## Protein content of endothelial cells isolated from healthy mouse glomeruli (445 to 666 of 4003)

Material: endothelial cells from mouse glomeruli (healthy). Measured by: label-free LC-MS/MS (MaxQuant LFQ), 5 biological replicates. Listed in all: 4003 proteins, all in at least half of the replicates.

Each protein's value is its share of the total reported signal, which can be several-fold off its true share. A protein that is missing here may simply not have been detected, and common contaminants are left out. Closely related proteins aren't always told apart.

Fh – Fumarate hydratase, mitochondrial [P97807]  0.036%
Pakap – PALM2-AKAP2 fusion protein [O54931]  0.036%
Skt – Sickle tail protein [A2AQ25]  0.036%
Ptgs1 – Prostaglandin G/H synthase 1 [P22437]  0.036%
Parvb – Beta-parvin [Q9ES46]  0.036%
Mybbp1a – Myb-binding protein 1A [Q7TPV4]  0.036%
Ddx46 – Probable ATP-dependent RNA helicase DDX46 [Q569Z5]  0.036%
Syncrip – Heterogeneous nuclear ribonucleoprotein Q [Q7TMK9]  0.036%
Fgd5 – FYVE, RhoGEF and PH domain-containing protein 5 [Q80UZ0]  0.035%
Etfdh – Electron transfer flavoprotein-ubiquinone oxidoreductase, mitochondrial [Q921G7]  0.035%
Dock6 – Dedicator of cytokinesis protein 6 [Q8VDR9]  0.035%
H2-D1 – H-2 class I histocompatibility antigen, D-D alpha chain [P01900]  0.035%
Rnh1 – Ribonuclease inhibitor [Q91VI7]  0.035%
Rpl23 – Large ribosomal subunit protein uL14 [P62830]  0.035%
Hsd17b11 – Estradiol 17-beta-dehydrogenase 11 [Q9EQ06]  0.035%
Xdh – Xanthine dehydrogenase/oxidase [Q00519]  0.035%
Entpd1 – Ectonucleoside triphosphate diphosphohydrolase 1 [P55772]  0.035%
Ppib – Peptidyl-prolyl cis-trans isomerase B [P24369]  0.035%
F11r – Junctional adhesion molecule A [O88792]  0.035%
Snd1 – Staphylococcal nuclease domain-containing protein 1 [Q78PY7]  0.035%
Hmgb2 – High mobility group protein B2 [P30681]  0.035%
Dusp3 – Dual specificity protein phosphatase 3 [Q9D7X3]  0.035%
Eif5a/Eif5a2 – Eukaryotic translation initiation factor 5A-1 [P63242]  0.035%
Lman1 – Protein ERGIC-53 [Q9D0F3]  0.035%
Mapk1 – Mitogen-activated protein kinase 1 [P63085]  0.035%
Eftud2 – 116 kDa U5 small nuclear ribonucleoprotein component [O08810]  0.035%
Cct2 – T-complex protein 1 subunit beta [P80314]  0.035%
Arrb1 – Beta-arrestin-1 [Q8BWG8]  0.035%
Dnpep – Aspartyl aminopeptidase [Q9Z2W0]  0.035%
Myo1d – Unconventional myosin-Id [Q5SYD0]  0.034%
Rsu1 – Ras suppressor protein 1 [Q01730]  0.034%
Nup210 – Nuclear pore membrane glycoprotein 210 [Q9QY81]  0.034%
Actr1a – Alpha-centractin [P61164]  0.034%
Slc25a12 – Electrogenic aspartate/glutamate antiporter SLC25A12, mitochondrial [Q8BH59]  0.034%
Myh14 – Myosin-14 [Q6URW6]  0.034%
Rras – Ras-related protein R-Ras [P10833]  0.034%
Eea1 – Early endosome antigen 1 [Q8BL66]  0.034%
Smarca5 – SWI/SNF-related matrix-associated actin-dependent regulator of chromatin subfamily A member 5 [Q91ZW3]  0.034%
Ranbp2 – E3 SUMO-protein ligase RanBP2 [Q9ERU9]  0.034%
Rtn3 – Reticulon-3 [Q9ES97]  0.034%
Rab1b – Ras-related protein Rab-1B [Q9D1G1]  0.034%
Raly – RNA-binding protein Raly [Q64012]  0.034%
Chd4 – Chromodomain-helicase-DNA-binding protein 4 [Q6PDQ2]  0.034%
Cbx3 – Chromobox protein homolog 3 [P23198]  0.034%
Srrt – Serrate RNA effector molecule homolog [Q99MR6]  0.034%
Kank4 – KN motif and ankyrin repeat domain-containing protein 4 [Q6P9J5]  0.034%
Mgll – Monoglyceride lipase [O35678]  0.034%
Srsf7 – Serine/arginine-rich splicing factor 7 [Q8BL97]  0.034%
Cct8 – T-complex protein 1 subunit theta [P42932]  0.034%
Adh5 – Alcohol dehydrogenase class-3 [P28474]  0.034%
Atp2b1 – Plasma membrane calcium-transporting ATPase 1 [G5E829]  0.033%
Sf3b2 – Splicing factor 3B subunit 2 [Q3UJB0]  0.033%
Rps20 – Small ribosomal subunit protein uS10 [P60867]  0.033%
Rps13 – Small ribosomal subunit protein uS15 [P62301]  0.033%
Anxa4 – Annexin A4 [P97429]  0.033%
Ftl1 – Ferritin light chain 1 [P29391]  0.033%
Ddx1 – ATP-dependent RNA helicase DDX1 [Q91VR5]  0.033%
Caskin2 – Caskin-2 [Q8VHK1]  0.033%
Rpsa – Small ribosomal subunit protein uS2 [P14206]  0.033%
Cand1 – Cullin-associated NEDD8-dissociated protein 1 [Q6ZQ38]  0.033%
Got1 – Aspartate aminotransferase, cytoplasmic [P05201]  0.033%
Safb – Scaffold attachment factor B1 [D3YXK2]  0.033%
Plcb1 – 1-phosphatidylinositol 4,5-bisphosphate phosphodiesterase beta-1 [Q9Z1B3]  0.033%
Nop58 – Nucleolar protein 58 [Q6DFW4]  0.033%
Glod4 – Glyoxalase domain-containing protein 4 [Q9CPV4]  0.033%
Cat – Catalase [P24270]  0.033%
Rpl27a – Large ribosomal subunit protein uL15 [P14115]  0.033%
Gbp9 – Guanylate-binding protein 9 [Q8BTS3]  0.032%
Sfxn3 – Sideroflexin-3 [Q91V61]  0.032%
Cbr1 – Carbonyl reductase [NADPH] 1 [P48758]  0.032%
Add1 – Alpha-adducin [Q9QYC0]  0.032%
Pds5b – Sister chromatid cohesion protein PDS5 homolog B [Q4VA53]  0.032%
Eprs1 – Bifunctional glutamate/proline--tRNA ligase [Q8CGC7]  0.032%
Atp5po – ATP synthase peripheral stalk subunit OSCP, mitochondrial [Q9DB20]  0.032%
Apmap – Adipocyte plasma membrane-associated protein [Q9D7N9]  0.032%
Cct7 – T-complex protein 1 subunit eta [P80313]  0.032%
Cct4 – T-complex protein 1 subunit delta [P80315]  0.032%
Prph – Peripherin [P15331]  0.032%
Hspb1 – Heat shock protein beta-1 [P14602]  0.032%
Cnn3 – Calponin-3 [Q9DAW9]  0.032%
Zc3h7b – Zinc finger CCCH type containing 7B [F8VPP8]  0.032%
Anxa7 – Annexin A7 [Q07076]  0.032%
Blmh – Bleomycin hydrolase [Q8R016]  0.032%
Ppp1r12a – Protein phosphatase 1 regulatory subunit 12A [Q9DBR7]  0.032%
Stx12 – Syntaxin-12 [Q9ER00]  0.032%
Pa2g4 – Proliferation-associated protein 2G4 [P50580]  0.032%
Hdlbp – Vigilin [Q8VDJ3]  0.032%
Eif3c – Eukaryotic translation initiation factor 3 subunit C [Q8R1B4]  0.032%
Lima1 – LIM domain and actin-binding protein 1 [Q9ERG0]  0.031%
Ldhb – L-lactate dehydrogenase B chain [P16125]  0.031%
Plcb3 – 1-phosphatidylinositol 4,5-bisphosphate phosphodiesterase beta-3 [P51432]  0.031%
Endod1 – Endonuclease domain-containing 1 protein [Q8C522]  0.031%
Cct6a – T-complex protein 1 subunit zeta [P80317]  0.031%
Gimap8 – GTPase IMAP family member 8 [Q75N62]  0.031%
Idh1 – Isocitrate dehydrogenase [NADP] cytoplasmic [O88844]  0.031%
Dhx15 – ATP-dependent RNA helicase DHX15 [O35286]  0.031%
Ces2g – Carboxylic ester hydrolase [E9PV38]  0.031%
Cox4i1 – Cytochrome c oxidase subunit 4 isoform 1, mitochondrial [P19783]  0.031%
Ddx6 – Probable ATP-dependent RNA helicase DDX6 [P54823]  0.03%
Hnrnpul1 – Heterogeneous nuclear ribonucleoprotein U-like protein 1 [Q8VDM6]  0.03%
Snx2 – Sorting nexin-2 [Q9CWK8]  0.03%
Dek – Protein DEK [Q7TNV0]  0.03%
Mvp – Major vault protein [E9Q3X0]  0.03%
Rpl28 – Large ribosomal subunit protein eL28 [P41105]  0.03%
Tek – Angiopoietin-1 receptor [Q02858]  0.03%
Sqor – Sulfide:quinone oxidoreductase, mitochondrial [Q9R112]  0.03%
Rps17 – Small ribosomal subunit protein eS17 [P63276]  0.03%
Atp5pb – ATP synthase peripheral stalk subunit b, mitochondrial [Q9CQQ7]  0.03%
Prdx4 – Peroxiredoxin-4 [O08807]  0.03%
Rai14 – Ankycorbin [Q9EP71]  0.03%
Rpl35 – Large ribosomal subunit protein uL29 [Q6ZWV7]  0.03%
Gdi1 – Rab GDP dissociation inhibitor alpha [P50396]  0.03%
Slc44a2 – Choline transporter-like protein 2 [Q8BY89]  0.03%
Vars1 – Valine--tRNA ligase [Q9Z1Q9]  0.029%
Tcp1 – T-complex protein 1 subunit alpha [P11983]  0.029%
Cyp20a1 – Cytochrome P450 20A1 [Q8BKE6]  0.029%
Phb1 – Prohibitin 1 [P67778]  0.029%
Elavl1 – ELAV-like protein 1 [P70372]  0.029%
Sdhb – Succinate dehydrogenase [ubiquinone] iron-sulfur subunit, mitochondrial [Q9CQA3]  0.029%
Idh3a – Isocitrate dehydrogenase [NAD] subunit alpha, mitochondrial [Q9D6R2]  0.029%
Rock2 – Rho-associated protein kinase 2 [P70336]  0.029%
Rbmxl1 – RNA binding motif protein, X-linked-like-1 [Q91VM5]  0.029%
Pdia5 – Protein disulfide-isomerase A5 [Q921X9]  0.029%
Rhog – Rho-related GTP-binding protein RhoG [P84096]  0.029%
Arl8a – ADP-ribosylation factor-like protein 8A [Q8VEH3]  0.029%
Gimap9 – GTPase IMAP family member 9 [G3X987]  0.029%
Klc1 – Kinesin light chain 1 [O88447]  0.029%
Tmod3 – Tropomodulin-3 [Q9JHJ0]  0.029%
Gatd3 – Glutamine amidotransferase-like class 1 domain-containing protein 3, mitochondrial [Q9D172]  0.029%
Acin1 – Apoptotic chromatin condensation inducer in the nucleus [Q9JIX8]  0.029%
Rps7 – Small ribosomal subunit protein eS7 [P62082]  0.029%
Park7 – Parkinson disease protein 7 homolog [Q99LX0]  0.029%
Tpm3-rs7 – Tropomyosin 3, related sequence 7 [D3Z2H9]  0.029%
Sec31a – Protein transport protein Sec31A [Q3UPL0]  0.029%
Acot9/Acot10 – Acyl-coenzyme A thioesterase 9, mitochondrial [Q9R0X4]  0.029%
Dstn – Destrin [Q9R0P5]  0.029%
Snrnp70 – U1 small nuclear ribonucleoprotein 70 kDa [Q62376]  0.028%
Add3 – Gamma-adducin [Q9QYB5]  0.028%
Rpl32 – Large ribosomal subunit protein eL32 [P62911]  0.028%
Mapk3 – Mitogen-activated protein kinase 3 [Q63844]  0.028%
Rps19 – Small ribosomal subunit protein eS19 [Q9CZX8]  0.028%
Homer3 – Homer protein homolog 3 [Q99JP6]  0.028%
Dpp4 – Dipeptidyl peptidase 4 [P28843]  0.028%
Stxbp1 – Syntaxin-binding protein 1 [O08599]  0.028%
Arcn1 – Coatomer subunit delta [Q5XJY5]  0.028%
Pafah1b1 – Platelet-activating factor acetylhydrolase IB subunit beta [P63005]  0.028%
Hadh – Hydroxyacyl-coenzyme A dehydrogenase, mitochondrial [Q61425]  0.028%
Psmb1 – Proteasome subunit beta type-1 [O09061]  0.028%
Ddost – Dolichyl-diphosphooligosaccharide--protein glycosyltransferase 48 kDa subunit [O54734]  0.028%
Mcf2l – Guanine nucleotide exchange factor DBS [E9Q863]  0.028%
Api5 – Apoptosis inhibitor 5 [O35841]  0.028%
Capn1 – Calpain-1 catalytic subunit [O35350]  0.028%
Niban2 – Protein Niban 2 [Q8R1F1]  0.028%
H2-K1 – H-2 class I histocompatibility antigen, K-D alpha chain [P01902]  0.028%
Rpl10/Rpl10l – Large ribosomal subunit protein uL16 [Q6ZWV3]  0.028%
Rps25 – Small ribosomal subunit protein eS25 [P62852]  0.028%
Xpo1 – Exportin-1 [Q6P5F9]  0.028%
Upp1 – Uridine phosphorylase 1 [P52624]  0.028%
Git1 – ARF GTPase-activating protein GIT1 [Q68FF6]  0.027%
Rpl30 – Large ribosomal subunit protein eL30 [P62889]  0.027%
Hnrnpa3 – Heterogeneous nuclear ribonucleoprotein A3 [Q8BG05]  0.027%
U2af2 – Splicing factor U2AF 65 kDa subunit [P26369]  0.027%
Tnks1bp1 – 182 kDa tankyrase-1-binding protein [P58871]  0.027%
Echs1 – Enoyl-CoA hydratase, mitochondrial [Q8BH95]  0.027%
Mylk – Myosin light chain kinase, smooth muscle [Q6PDN3]  0.027%
Prkcsh – Glucosidase 2 subunit beta [O08795]  0.027%
Purb – Transcriptional regulator protein Pur-beta [O35295]  0.027%
Ap1b1 – AP-1 complex subunit beta-1 [O35643]  0.027%
Tns3 – Tensin-3 [Q5SSZ5]  0.027%
Rps23 – Small ribosomal subunit protein uS12 [P62267]  0.027%
Thrap3 – Thyroid hormone receptor-associated protein 3 [Q569Z6]  0.027%
Eci1 – Enoyl-CoA delta isomerase 1, mitochondrial [P42125]  0.027%
Cd36 – Platelet glycoprotein 4 [Q08857]  0.027%
Ass1 – Argininosuccinate synthase [P16460]  0.027%
Dctn2 – Dynactin subunit 2 [Q99KJ8]  0.027%
Erp44 – Endoplasmic reticulum resident protein 44 [Q9D1Q6]  0.027%
Uso1 – General vesicular transport factor p115 [Q9Z1Z0]  0.027%
Acsm2 – Acyl-coenzyme A synthetase ACSM2, mitochondrial [Q8K0L3]  0.027%
Tmed10 – Transmembrane emp24 domain-containing protein 10 [Q9D1D4]  0.027%
Cct5 – T-complex protein 1 subunit epsilon [P80316]  0.027%
Lamb1 – Laminin subunit beta-1 [P02469]  0.027%
Pdlim5 – PDZ and LIM domain protein 5 [Q8CI51]  0.026%
Khsrp – Far upstream element-binding protein 2 [Q3U0V1]  0.026%
Alyref/Alyref2 – THO complex subunit 4 [O08583]  0.026%
Ptk2 – Focal adhesion kinase 1 [P34152]  0.026%
Ctbp1 – C-terminal-binding protein 1 [O88712]  0.026%
Capza1 – F-actin-capping protein subunit alpha-1 [P47753]  0.026%
Ddb1 – DNA damage-binding protein 1 [Q3U1J4]  0.026%
Fubp1 – Far upstream element-binding protein 1 [Q91WJ8]  0.026%
Arhgef7 – Rho guanine nucleotide exchange factor 7 [Q9ES28]  0.026%
Capns1 – Calpain small subunit 1 [O88456]  0.026%
Ckb – Creatine kinase B-type [Q04447]  0.026%
Cpt1a – Carnitine O-palmitoyltransferase 1, liver isoform [P97742]  0.026%
Mapre1 – Microtubule-associated protein RP/EB family member 1 [Q61166]  0.025%
Hba – Hemoglobin subunit alpha [P01942]  0.025%
Glg1 – Golgi apparatus protein 1 [Q61543]  0.025%
Prxl2a – Peroxiredoxin-like 2A [Q9CYH2]  0.025%
Psmd11 – 26S proteasome non-ATPase regulatory subunit 11 [Q8BG32]  0.025%
Uba2 – SUMO-activating enzyme subunit 2 [Q9Z1F9]  0.025%
Fbl – rRNA 2'-O-methyltransferase fibrillarin [P35550]  0.025%
Hcfc1 – Host cell factor 1 [Q61191]  0.025%
Tor1aip1 – Torsin-1A-interacting protein 1 [Q921T2]  0.025%
Arpc4 – Actin-related protein 2/3 complex subunit 4 [P59999]  0.025%
Mtdh – Protein LYRIC [Q80WJ7]  0.025%
Rtcb – RNA-splicing ligase RtcB homolog [Q99LF4]  0.025%
Cpne1 – Copine-1 [Q8C166]  0.025%
Eif2s3x – Eukaryotic translation initiation factor 2 subunit 3, X-linked [Q9Z0N1]  0.025%
Ruvbl1 – RuvB-like 1 [P60122]  0.025%
Letm1 – Mitochondrial proton/calcium exchanger protein [Q9Z2I0]  0.025%
Lasp1 – LIM and SH3 domain protein 1 [Q61792]  0.025%
Adk – Adenosine kinase [P55264]  0.025%
Psmc1 – 26S proteasome regulatory subunit 4 [P62192]  0.025%
Nos3 – Nitric oxide synthase 3 [P70313]  0.024%
Sf3a1 – Splicing factor 3A subunit 1 [Q8K4Z5]  0.024%
Ccar2 – Cell cycle and apoptosis regulator protein 2 [Q8VDP4]  0.024%
Gcn1 – Stalled ribosome sensor GCN1 [E9PVA8]  0.024%
Lmo7 – LIM domain only 7 [F6VG99]  0.024%
Acads – Short-chain specific acyl-CoA dehydrogenase, mitochondrial [Q07417]  0.024%
Rras2 – Ras-related protein R-Ras2 [P62071]  0.024%
Rcc2 – Protein RCC2 [Q8BK67]  0.024%
Tgm2 – Protein-glutamine gamma-glutamyltransferase 2 [P21981]  0.024%
Pgrmc1 – Membrane-associated progesterone receptor component 1 [O55022]  0.024%